# Bacteroides thetaiotaomicron BT_3239 – SusC homolog

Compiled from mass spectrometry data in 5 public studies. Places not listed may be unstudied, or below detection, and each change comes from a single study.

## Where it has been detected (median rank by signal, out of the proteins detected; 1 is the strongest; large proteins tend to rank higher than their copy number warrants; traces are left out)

cultured cells; #430 of 2000 (3 studies, 300 to 780)
cultured cells (Bacteroides thetaiotaomicron with Agathobacter rectalis); #980 of 2000 (1 study)

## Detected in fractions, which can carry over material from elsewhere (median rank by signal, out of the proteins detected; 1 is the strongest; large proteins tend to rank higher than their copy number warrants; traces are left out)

cultured cells, outer membrane vesicles; #44 of 760 (1 study)
cultured cells, membranes; #440 of 3200 (1 study)

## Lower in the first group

bamH deletion vs wild type, in total membrane fraction of Bacteroides thetaiotaomicron VPI-5482 cultured anaerobically in rich medium: 2x (n=3)
glucose-6-phosphate dehydrogenase (BT1221) deletion vs wild type, in outer membrane vesicles from cultures of Bacteroides thetaiotaomicron VPI-5482: 2.7x (n=5)
BT1221 (G6PDH) deletion vs wild type, in whole cells of Bacteroides thetaiotaomicron VPI-5482: 14x (n=6)
rokA (glucokinase) deletion vs wild type, in whole cells of Bacteroides thetaiotaomicron VPI-5482: 1.8x (n=5)
ppGpp0 in rokA deletion vs rokA deletion alone, in whole cells of Bacteroides thetaiotaomicron VPI-5482: 2x (n=5)
rokA deletion in ppGpp0 background vs ppGpp0 alone, in whole cells of Bacteroides thetaiotaomicron VPI-5482: 2.6x (n=6)